== Cricetulus griseus Gtf2h4 (General transcription factor IIH subunit 4) ==

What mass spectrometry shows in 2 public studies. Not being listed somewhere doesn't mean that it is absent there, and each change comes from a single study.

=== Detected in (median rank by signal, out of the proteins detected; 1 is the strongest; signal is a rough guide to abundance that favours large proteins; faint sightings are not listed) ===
CHO-K1GS cells | no. 2300 of 4700 (1 study)
CHO-K1 cells | no. 3000 of 5500 (1 study)

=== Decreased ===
stationary phase (168 h) vs exponential growth phase (96 h) [non-antibody-producing CHO-K1GS cells grown in shake-flask culture]: 1.5-fold (n=4)